Mus musculus Cacna1s (Voltage-dependent L-type calcium channel subunit alpha-1S)

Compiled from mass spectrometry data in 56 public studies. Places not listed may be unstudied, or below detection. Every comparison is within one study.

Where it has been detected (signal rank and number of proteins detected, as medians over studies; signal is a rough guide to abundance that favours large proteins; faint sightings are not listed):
  triceps brachii muscle	#160 of 2000 (1 study)
  extensor digitorum longus muscle	#310 of 3400 (2 studies, 290 to 340)
  skeletal muscle	#310 of 3200 (16 studies, middle half 230 to 530)
  tibialis anterior muscle	#250 of 1900 (4 studies, 160 to 350)
  gastrocnemius muscle	#320 of 3100 (6 studies, 180 to 410)
  muscle	#370 of 3500 (3 studies, 110 to 480)
  rectus femoris muscle	#330 of 2700 (1 study)
  quadriceps muscle	#400 of 3100 (3 studies, 220 to 930)
  diaphragm	#590 of 6100 (1 study)
  soleus muscle	#630 of 2700 (7 studies, 240 to 1400)
  flexor digitorum brevis muscle	#490 of 1700 (1 study)
  muscle-tendon junction	#710 of 3400 (1 study)
  skeletal muscle fibers	#540 of 1700 (2 studies, 510 to 580)
  small intestine	#1500 of 6000 (2 studies, 910 to 2100)
  gonadal adipose tissue	#1600 of 6400 (1 study)
  C2C12 myotubes	#1700 of 5300 (2 studies, 940 to 2500)
  tendon	#1700 of 3600 (1 study)
  primary myoblasts	#1800 of 4100 (1 study)
  large intestine	#2600 of 7300 (1 study)
  subcutaneous white adipose tissue	#3100 of 7100 (2 studies, 1200 to 5000)
  heart	#2800 of 5500 (5 studies, 1900 to 4000)
  muscle stem cells	#3500 of 5900 (2 studies, 2700 to 4300)
  activated splenocytes	#3300 of 5000 (1 study)

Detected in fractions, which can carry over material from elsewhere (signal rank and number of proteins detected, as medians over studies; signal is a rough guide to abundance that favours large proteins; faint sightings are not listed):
  skeletal muscle, integral membranes	#19 of 1100 (1 study)
  gastrocnemius muscle, soluble fraction	#110 of 4300 (1 study)
  skeletal muscle, soluble fraction	#340 of 3100 (1 study)
  skeletal muscle, myofibrillar fraction	#260 of 1100 (1 study)
  skeletal muscle, insoluble fraction	#390 of 1800 (1 study)
  striatum, synaptic membranes	#740 of 3000 (1 study)

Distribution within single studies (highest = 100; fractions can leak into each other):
  kidney 100, liver 41, subcutaneous white adipose tissue 13, lung 13, down to brain 1
  fractions of neural stem cells: nucleus 100, cytosol 12, whole 9

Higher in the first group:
  brain of C57BL/6J mice | 4 weeks vs 1 week of age | 2.7-fold (n=9)
  inguinal white adipose tissue of adult male C57BL/6J mice | high-fat diet-induced obesity vs chow-fed control | 1.6-fold (n=5)
  primary myoblasts isolated from mouse gastrocnemius muscle and expanded in culture | ERK inhibitor (24 h) vs DMSO | 2.1-fold (n=3)

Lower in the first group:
  C2C12 mouse myotubes | T-cadherin siRNA vs control siRNA | 1.6-fold (n=4)
  gastrocnemius muscle of adult male mice | COX10 knockout vs wild type | 2.4-fold (n=3)

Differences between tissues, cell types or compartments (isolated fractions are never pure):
  Mus musculus synaptic membranes | cerebellum vs hippocampus, males | 3.3-fold higher (n=4)
  mouse neural stem cells | nucleus vs whole cell input | 9.3-fold higher (n=4)
  mouse neural stem cells | nucleus vs cytosol | 7.9-fold higher (n=4)
  soleus muscle of mice, dissected into parts | tendon vs central muscle | 2.2-fold lower (n=4)
  soleus muscle of mice, dissected into parts | tendon vs muscle-tendon junction | 3.1-fold lower (n=4)